Title: nme1 (Nucleoside diphosphate kinase) in Salmo salar

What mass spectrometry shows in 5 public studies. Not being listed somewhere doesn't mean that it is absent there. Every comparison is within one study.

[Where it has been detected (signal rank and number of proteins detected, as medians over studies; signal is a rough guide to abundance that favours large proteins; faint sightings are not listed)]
- foodcrust: rank 37 of 190 (1 study)
- blood serum: rank 97 of 440 (1 study)
- blood plasma: rank 170 of 370 (1 study)
- pituitary gland: rank 1100 of 9400 (1 study)
- skin mucus: rank 440 of 860 (1 study)
- medulla oblongata: rank 1800 of 9100 (1 study)
- cerebellum: rank 1800 of 9300 (1 study)
- optic tectum: rank 2000 of 9400 (1 study)
- telencephalon: rank 2400 of 9700 (1 study)